**Proteome of hippocampus from adult male i4F-P301S tauopathy mice given vehicle (rows 1–221 of 4871)**

Hippocampi were collected from adult male i4F-P301S mice, which carry a human tau transgene with the P301S mutation that drives progressive tau pathology, together with doxycycline-inducible Yamanaka factors. A virus injected into the hippocampus restricts inducibility to neurons, but these mice received vehicle rather than doxycycline for about six months, so they represent the untreated tauopathy condition.

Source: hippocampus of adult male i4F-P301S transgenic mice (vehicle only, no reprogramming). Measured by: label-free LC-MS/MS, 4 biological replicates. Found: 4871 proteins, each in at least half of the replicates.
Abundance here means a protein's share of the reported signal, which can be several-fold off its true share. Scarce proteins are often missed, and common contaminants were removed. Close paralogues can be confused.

rank,gene,accession,name,abundance (ppm)
1,Atp5f1b,P56480,"ATP synthase F(1) complex catalytic subunit beta, mitochondrial",26000
2,Dpysl2,O08553,Dihydropyrimidinase-related protein 2,24000
3,Atp5f1a,Q03265,"ATP synthase F(1) complex subunit alpha, mitochondrial",23000
4,Mdh2,P08249,"Malate dehydrogenase, mitochondrial",18000
5,Ckb,Q04447,Creatine kinase B-type,16000
6,Cltc,Q68FD5,Clathrin heavy chain 1,15000
7,Gapdh,P16858,Glyceraldehyde-3-phosphate dehydrogenase,12000
8,Hba,P01942,Hemoglobin subunit alpha,11000
9,Aco2,Q99KI0,"Aconitate hydratase, mitochondrial",9900
10,Ywhaz,P63101,14-3-3 protein zeta/delta,9700
11,Mdh1,P14152,"Malate dehydrogenase, cytoplasmic",9100
12,Tuba4a,P68368,Tubulin alpha-4A chain,8900
13,Got2,P05202,"Aspartate aminotransferase, mitochondrial",8600
14,Eno1,P17182,Alpha-enolase,8200
15,Atp1a3,Q6PIC6,Sodium/potassium-transporting ATPase subunit alpha-3,7900
16,Tpi1,P17751,Triosephosphate isomerase,7700
17,Got1,P05201,"Aspartate aminotransferase, cytoplasmic",7400
18,Ywhae,P62259,14-3-3 protein epsilon,6900
19,Atp1b1,P14094,Sodium/potassium-transporting ATPase subunit beta-1,6900
20,Aldoc,P05063,Fructose-bisphosphate aldolase C,6500
21,Prdx6,O08709,Peroxiredoxin-6,6400
22,Alb,P07724,Albumin,6000
23,Ina,P46660,Alpha-internexin,5200
24,Pebp1,P70296,Phosphatidylethanolamine-binding protein 1,4900
25,Ldhb,P16125,L-lactate dehydrogenase B chain,4600
26,Eno2,P17183,Gamma-enolase,4600
27,Calm1,P0DP26,Calmodulin-1,4600
28,Nefl,P08551,Neurofilament light polypeptide,4400
29,Hbb-b1,P02088,Hemoglobin subunit beta-1,4300
30,Glul,P15105,Glutamine synthetase,4300
31,Ywhag,P61982,14-3-3 protein gamma,4200
32,Hsp90ab1,P11499,Heat shock protein HSP 90-beta,4100
33,Cs,Q9CZU6,"Citrate synthase, mitochondrial",4000
34,Map2,P20357,Microtubule-associated protein 2,4000
35,Uchl1,Q9R0P9,Ubiquitin carboxyl-terminal hydrolase isozyme L1,3700
36,Atp6v1b2,P62814,"V-type proton ATPase subunit B, brain isoform",3600
37,Aldoa,P05064,Fructose-bisphosphate aldolase A,3600
38,Plp1,P60202,Myelin proteolipid protein,3600
39,Vcp,Q01853,Transitional endoplasmic reticulum ATPase,3600
40,Pgam1,Q9DBJ1,Phosphoglycerate mutase 1,3500
41,Slc25a4,P48962,ADP/ATP translocase 1,3500
42,Basp1,Q91XV3,Brain acid soluble protein 1,3500
43,H4c1,P62806,Histone H4,3400
44,Map1a,Q9QYR6,Microtubule-associated protein 1A,3400
45,Gdi1,P50396,Rab GDP dissociation inhibitor alpha,3400
46,Mif,P34884,Macrophage migration inhibitory factor,3300
47,Pdha1,P35486,"Pyruvate dehydrogenase E1 component subunit alpha, somatic form, mitochondrial",3300
48,Gstm1,P10649,Glutathione S-transferase Mu 1,3300
49,Uqcrc1,Q9CZ13,"Cytochrome b-c1 complex subunit 1, mitochondrial",3300
50,Dync1h1,Q9JHU4,Cytoplasmic dynein 1 heavy chain 1,3300
51,Camk2a,P11798,Calcium/calmodulin-dependent protein kinase type II subunit alpha,3300
52,Uba1,Q02053,Ubiquitin-like modifier-activating enzyme 1,3300
53,Prdx5,P99029,"Peroxiredoxin-5, mitochondrial",3200
54,Dlat,Q8BMF4,"Dihydrolipoyllysine-residue acetyltransferase component of pyruvate dehydrogenase complex, mitochondrial",3100
55,Ndufs1,Q91VD9,"NADH-ubiquinone oxidoreductase 75 kDa subunit, mitochondrial",3000
56,Tmsb4x,P20065,Thymosin beta-4,3000
57,Hspe1,Q64433,"10 kDa heat shock protein, mitochondrial",3000
58,Tubb3,Q9ERD7,Tubulin beta-3 chain,3000
59,Nefm,P08553,Neurofilament medium polypeptide,3000
60,Vdac2,Q60930,Non-selective voltage-gated ion channel VDAC2,2900
61,Cntn1,P12960,Contactin-1,2900
62,Atp1a1,Q8VDN2,Sodium/potassium-transporting ATPase subunit alpha-1,2900
63,Tubb2a,Q7TMM9,Tubulin beta-2A chain,2800
64,Syt1,P46096,Synaptotagmin-1,2800
65,Pdhb,Q9D051,"Pyruvate dehydrogenase E1 component subunit beta, mitochondrial",2800
66,Uqcrc2,Q9DB77,"Cytochrome b-c1 complex subunit 2, mitochondrial",2800
67,Vim,P20152,Vimentin,2700
68,Rasip1,Q3U0S6,Ras-interacting protein 1,2700
69,Gpi,P06745,Glucose-6-phosphate isomerase,2600
70,Pygb,Q8CI94,"Glycogen phosphorylase, brain form",2600
71,Atp6v1e1,P50518,V-type proton ATPase subunit E 1,2500
72,Septin7,O55131,Septin-7,2500
73,Atp5po,Q9DB20,"ATP synthase peripheral stalk subunit OSCP, mitochondrial",2500
74,Thy1,P01831,Thy-1 membrane glycoprotein,2400
75,Cfl1,P18760,Cofilin-1,2400
76,Map1b,P14873,Microtubule-associated protein 1B,2400
77,Cox6b1,P56391,Cytochrome c oxidase subunit 6B1,2400
78,Atp1a2,Q6PIE5,Sodium/potassium-transporting ATPase subunit alpha-2,2300
79,Ca2,P00920,Carbonic anhydrase 2,2300
80,Pacsin1,Q61644,Protein kinase C and casein kinase substrate in neurons protein 1,2300
81,Ckmt1,P30275,"Creatine kinase U-type, mitochondrial",2200
82,Cox5a,P12787,"Cytochrome c oxidase subunit 5A, mitochondrial",2200
83,Tubb4a,Q9D6F9,Tubulin beta-4A chain,2200
84,Crmp1,P97427,Dihydropyrimidinase-related protein 1,2200
85,Pdia3,P27773,Protein disulfide-isomerase A3,2100
86,Slc25a5,P51881,ADP/ATP translocase 2,2100
87,Cox5b,P19536,"Cytochrome c oxidase subunit 5B, mitochondrial",2100
88,Pfn1,P62962,Profilin-1,2100
89,Ywhah,P68510,14-3-3 protein eta,2100
90,Apoe,P08226,Apolipoprotein E,2000
91,Cox6c,Q9CPQ1,Cytochrome c oxidase subunit 6C,2000
92,Slc25a3,Q8VEM8,Solute carrier family 25 member 3,2000
93,Sh3gl2,Q62420,Endophilin-A1,2000
94,Sod1,P08228,Superoxide dismutase [Cu-Zn],2000
95,Synj1,Q8CHC4,Synaptojanin-1,2000
96,Tkt,P40142,Transketolase,2000
97,Eef1a1,P10126,Elongation factor 1-alpha 1,2000
98,Dbi,P31786,Acyl-CoA-binding protein,1900
99,Trap1,Q9CQN1,"Heat shock protein 75 kDa, mitochondrial",1900
100,Atp5f1c,Q91VR2,"ATP synthase F(1) complex subunit gamma, mitochondrial",1900
101,Atp6v0d1,P51863,V-type proton ATPase subunit d 1,1800
102,Gpd2,Q64521,"Glycerol-3-phosphate dehydrogenase, mitochondrial",1800
103,Tagln3,Q9R1Q8,Transgelin-3,1800
104,Bcan,Q61361,Brevican core protein,1800
105,Napb,P28663,Beta-soluble NSF attachment protein,1800
106,Stx1b,P61264,Syntaxin-1B,1800
107,Sucla2,Q9Z2I9,"Succinate--CoA ligase [ADP-forming] subunit beta, mitochondrial",1800
108,Gpm6a,P35802,Neuronal membrane glycoprotein M6-a,1800
109,Ppp2r1a,Q76MZ3,Serine/threonine-protein phosphatase 2A 65 kDa regulatory subunit A alpha isoform,1800
110,Wdr1,O88342,WD repeat-containing protein 1,1700
111,Cox4i1,P19783,"Cytochrome c oxidase subunit 4 isoform 1, mitochondrial",1700
112,Ncan,P55066,Neurocan core protein,1700
113,Ap2a2,P17427,AP-2 complex subunit alpha-2,1700
114,Ap2b1,Q9DBG3,AP-2 complex subunit beta,1700
115,Nfasc,Q810U3,Neurofascin,1700
116,Arhgdia,Q99PT1,Rho GDP-dissociation inhibitor 1,1700
117,Ldha,P06151,L-lactate dehydrogenase A chain,1700
118,Ap2a1,P17426,AP-2 complex subunit alpha-1,1700
119,Amph,Q7TQF7,Amphiphysin,1600
120,Crym,O54983,Ketimine reductase mu-crystallin,1600
121,Hspa4,Q61316,Heat shock 70 kDa protein 4,1600
122,Rab3a,P63011,Ras-related protein Rab-3A,1600
123,Idh3a,Q9D6R2,"Isocitrate dehydrogenase [NAD] subunit alpha, mitochondrial",1600
124,Npepps,Q11011,Puromycin-sensitive aminopeptidase,1600
125,Septin5,Q9Z2Q6,Septin-5,1500
126,Acat1,Q8QZT1,"Acetyl-CoA acetyltransferase, mitochondrial",1500
127,Prkcg,P63318,Protein kinase C gamma type,1500
128,Sdha,Q8K2B3,"Succinate dehydrogenase [ubiquinone] flavoprotein subunit, mitochondrial",1500
129,Tppp,Q7TQD2,Tubulin polymerization-promoting protein,1500
130,Pfkm,P47857,"ATP-dependent 6-phosphofructokinase, muscle type",1500
131,Park7,Q99LX0,Parkinson disease protein 7 homolog,1500
132,Actr3,Q99JY9,Actin-related protein 3,1500
133,Sod2,P09671,"Superoxide dismutase [Mn], mitochondrial",1400
134,Vsnl1,P62761,Visinin-like protein 1,1400
135,Fkbp1a,P26883,Peptidyl-prolyl cis-trans isomerase FKBP1A,1400
136,Cct3,P80318,T-complex protein 1 subunit gamma,1400
137,Syp,Q62277,Synaptophysin,1400
138,Fscn1,Q61553,Fascin,1400
139,Hsp90b1,P08113,Endoplasmin,1400
140,Fasn,P19096,Fatty acid synthase,1400
141,Uqcrfs1,Q9CR68,"Cytochrome b-c1 complex subunit Rieske, mitochondrial",1400
142,Ap2m1,P84091,AP-2 complex subunit mu,1300
143,Nid1,P10493,Nidogen-1,1300
144,Mtco2,P00405,Cytochrome c oxidase subunit 2,1300
145,Pc,Q05920,"Pyruvate carboxylase, mitochondrial",1300
146,Atp5pf,P97450,"ATP synthase peripheral stalk subunit F6, mitochondrial",1300
147,Anxa6,P14824,Annexin A6,1300
148,Qdpr,Q8BVI4,Dihydropteridine reductase,1300
149,Mog,Q61885,Myelin-oligodendrocyte glycoprotein,1300
150,Usp5,P56399,Ubiquitin carboxyl-terminal hydrolase 5,1300
151,Psap,Q61207,Prosaposin,1300
152,Myh9,Q8VDD5,Myosin-9,1300
153,Gstp1,P19157,Glutathione S-transferase P 1,1300
154,Actr2,P61161,Actin-related protein 2,1300
155,Ndufa4,Q62425,Cytochrome c oxidase subunit NDUFA4,1300
156,Glud1,P26443,"Glutamate dehydrogenase 1, mitochondrial",1200
157,Mapk1,P63085,Mitogen-activated protein kinase 1,1200
158,Gda,Q9R111,Guanine deaminase,1200
159,Ndufv1,Q91YT0,"NADH dehydrogenase [ubiquinone] flavoprotein 1, mitochondrial",1200
160,Slc25a12,Q8BH59,"Electrogenic aspartate/glutamate antiporter SLC25A12, mitochondrial",1200
161,Cyc1,Q9D0M3,"Cytochrome c1, heme protein, mitochondrial",1200
162,Cct8,P42932,T-complex protein 1 subunit theta,1200
163,Atp1b2,P14231,Sodium/potassium-transporting ATPase subunit beta-2,1200
164,Clta,O08585,Clathrin light chain A,1200
165,Cpne6,Q9Z140,Copine-6,1100
166,Gprin1,Q3UNH4,G protein-regulated inducer of neurite outgrowth 1,1100
167,Camk2b,P28652,Calcium/calmodulin-dependent protein kinase type II subunit beta,1100
168,Cbr1,P48758,Carbonyl reductase [NADPH] 1,1100
169,Coro1a,O89053,Coronin-1A,1100
170,Capza2,P47754,F-actin-capping protein subunit alpha-2,1100
171,Hspa12a,Q8K0U4,Heat shock 70 kDa protein 12A,1100
172,Dctn2,Q99KJ8,Dynactin subunit 2,1100
173,Aldh2,P47738,"Aldehyde dehydrogenase, mitochondrial",1100
174,Ube2n,P61089,Ubiquitin-conjugating enzyme E2 N,1100
175,Gatd3,Q9D172,"Glutamine amidotransferase-like class 1 domain-containing protein 3, mitochondrial",1100
176,Idh3g,P70404,"Isocitrate dehydrogenase [NAD] subunit gamma 1, mitochondrial",1100
177,Cotl1,Q9CQI6,Coactosin-like protein,1100
178,Tpm3,P21107,Tropomyosin alpha-3 chain,1100
179,Ddah1,Q9CWS0,"N(G),N(G)-dimethylarginine dimethylaminohydrolase 1",1100
180,Phb1,P67778,Prohibitin 1,1100
181,H3-5,P02301,Histone H3.3C,1000
182,Syngap1,F6SEU4,Ras/Rap GTPase-activating protein SynGAP,1000
183,Cand1,Q6ZQ38,Cullin-associated NEDD8-dissociated protein 1,1000
184,Map6,Q7TSJ2,Microtubule-associated protein 6,1000
185,Acsbg1,Q99PU5,Long-chain-fatty-acid--CoA ligase ACSBG1,1000
186,Phgdh,Q61753,D-3-phosphoglycerate dehydrogenase,1000
187,Arpc1a,Q9R0Q6,Actin-related protein 2/3 complex subunit 1A,1000
188,Atp6v1g2,Q9WTT4,V-type proton ATPase subunit G 2,1000
189,Prdx2,Q61171,Peroxiredoxin-2,1000
190,H2bc7,P10853,Histone H2B type 1-F/J/L,1000
191,Sptbn1,Q62261,"Spectrin beta chain, non-erythrocytic 1",1000
192,Aldh1l1,Q8R0Y6,Cytosolic 10-formyltetrahydrofolate dehydrogenase,1000
193,Atp6v1a,P50516,V-type proton ATPase catalytic subunit A,1000
194,Tubb6,Q922F4,Tubulin beta-6 chain,1000
195,Eef1a2,P62631,Elongation factor 1-alpha 2,1000
196,Atp6v1c1,Q9Z1G3,V-type proton ATPase subunit C 1,990
197,Arpc2,Q9CVB6,Actin-related protein 2/3 complex subunit 2,980
198,Uqcrb,Q9D855,Cytochrome b-c1 complex subunit 7,980
199,Atp5pd,Q9DCX2,"ATP synthase peripheral stalk subunit d, mitochondrial",970
200,Snap91,Q61548,Clathrin coat assembly protein AP180,970
201,Atp2b1,G5E829,Plasma membrane calcium-transporting ATPase 1,960
202,Dpysl5,Q9EQF6,Dihydropyrimidinase-related protein 5,960
203,Prdx3,P20108,"Thioredoxin-dependent peroxide reductase, mitochondrial",960
204,Dld,O08749,"Dihydrolipoyl dehydrogenase, mitochondrial",960
205,Napg,Q9CWZ7,Gamma-soluble NSF attachment protein,950
206,Cap1,P40124,Adenylyl cyclase-associated protein 1,950
207,Idh2,P54071,"Isocitrate dehydrogenase [NADP], mitochondrial",950
208,Ptprz1,B9EKR1,Receptor-type tyrosine-protein phosphatase zeta,950
209,Eef1g,Q9D8N0,Elongation factor 1-gamma,940
210,Oxct1,Q9D0K2,"Succinyl-CoA:3-ketoacid coenzyme A transferase 1, mitochondrial",930
211,Arpc1b,Q9WV32,Actin-related protein 2/3 complex subunit 1B,920
212,Cct2,P80314,T-complex protein 1 subunit beta,910
213,Hadha,Q8BMS1,"Trifunctional enzyme subunit alpha, mitochondrial",910
214,Hapln1,Q9QUP5,Hyaluronan and proteoglycan link protein 1,900
215,Actn1,Q7TPR4,Alpha-actinin-1,900
216,Atp5mf,P56135,"ATP synthase F(0) complex subunit f, mitochondrial",900
217,Glo1,Q9CPU0,Lactoylglutathione lyase,900
218,Nefh,P19246,Neurofilament heavy polypeptide,900
219,Ak1,Q9R0Y5,Adenylate kinase isoenzyme 1,890
220,Sv2a,Q9JIS5,Synaptic vesicle glycoprotein 2A,890
221,Suclg1,Q9WUM5,"Succinate--CoA ligase [ADP/GDP-forming] subunit alpha, mitochondrial",880

The most abundant proteins are mitochondrial and glycolytic enzymes together with neuronal cytoskeletal and signalling proteins such as Dpysl2, alpha-internexin and neurofilament light. Myelin proteolipid protein and astrocytic glutamine synthetase and aldolase C indicate glial content in the whole-tissue sample. Hemoglobin and albumin come from blood in the tissue.